Trypanosoma cruzi TCDM_04105 Squalene monooxygenase

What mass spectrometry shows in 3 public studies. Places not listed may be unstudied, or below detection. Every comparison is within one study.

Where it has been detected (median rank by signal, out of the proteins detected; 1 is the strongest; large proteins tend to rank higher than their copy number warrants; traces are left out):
- cultured cells  #510 of 3200 (3 studies, 160 to 770)
- cultured cells (Trypanosoma cruzi with Rattus norvegicus)  #2000 of 3100 (1 study)

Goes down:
- Trypanosoma cruzi Sylvio X10 metacyclic trypomastigotes purified from culture vs Trypanosoma cruzi Sylvio X10 epimastigotes from axenic culture; metacyclic trypomastigotes vs epimastigotes: 1.9× (n=4)
- Trypanosoma cruzi Sylvio X10 amastigotes purified from infected H9-C2 cardiomyocyte cultures vs Trypanosoma cruzi Sylvio X10 epimastigotes from axenic culture; amastigotes vs epimastigotes: 4.1× (n=4)
- Trypanosoma cruzi Sylvio X10 cell culture-derived trypomastigotes from infected H9-C2 cardiomyocyte cultures vs Trypanosoma cruzi Sylvio X10 epimastigotes from axenic culture; cell-derived trypomastigotes vs epimastigotes: 1.8× (n=4)